**Gpr182 G-protein coupled receptor 182 in Mus musculus**

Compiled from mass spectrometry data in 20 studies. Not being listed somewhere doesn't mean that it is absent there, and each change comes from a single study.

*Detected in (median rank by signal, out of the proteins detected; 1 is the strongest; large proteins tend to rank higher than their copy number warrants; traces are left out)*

- liver endothelial cells — no. 860 of 4100 (1 study)
- liver sinusoidal endothelial cells — no. 1800 of 6500 (1 study)
- spleen — no. 3900 of 8100 (3 studies, 2300 to 4800)
- liver — no. 3500 of 5800 (17 studies, middle half 2900 to 3900)
- lung — no. 5200 of 7900 (1 study)

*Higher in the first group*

- distant normal liver tissue of mice with hepatocellular carcinoma | HCC recurrence vs no recurrence | 2.6× (n=7)

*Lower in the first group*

- liver of mice | advanced NASH (fibrotic) vs normal | 1.5× (n=8)